**V5HBZ0 – putative rna polymerase ii proteinral transcription factor btf3 in Ixodes ricinus**

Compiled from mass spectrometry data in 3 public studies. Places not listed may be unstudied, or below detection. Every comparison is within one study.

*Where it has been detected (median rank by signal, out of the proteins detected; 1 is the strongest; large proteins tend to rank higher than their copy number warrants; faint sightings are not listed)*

midgut [#190 of 800 (3 studies, 170 to 210)]

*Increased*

5 days of feeding vs unfed [midgut of adult female Ixodes ricinus ticks]: 2.2-fold (n=3)
4 days after detachment vs unfed [midgut of adult female Ixodes ricinus ticks]: 3.9-fold (n=3)
6 days after detachment vs unfed [midgut of adult female Ixodes ricinus ticks]: 3.6-fold (n=3)
11 days after detachment vs unfed [midgut of adult female Ixodes ricinus ticks]: 2.1-fold (n=3)